# SAOUHSC_00410 (CobW C-terminal domain-containing protein) in Staphylococcus aureus

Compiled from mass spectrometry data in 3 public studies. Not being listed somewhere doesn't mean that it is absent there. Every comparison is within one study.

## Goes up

* ciprofloxacin-resistant vs ciprofloxacin-sensitive strain, both in TSB medium, in ciprofloxacin-resistant Staphylococcus aureus (strain NCTC 8325 background) vs ciprofloxacin-sensitive Staphylococcus aureus (strain NCTC 8325 background): 1.9× (n=3)

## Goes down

* sorafenib-resistant isolate (2nd) vs wild type, in Staphylococcus aureus NCTC 8325 cells grown in B medium: 1.8× (n=4)
* sorafenib-resistant isolate (3rd) vs wild type, in Staphylococcus aureus NCTC 8325 cells grown in B medium: 2.1× (n=4)
* 3.13 µM I16 vs DMSO, exponential phase, in Staphylococcus aureus NCTC 8325 cultures in exponential growth phase: 2.3× (n=3)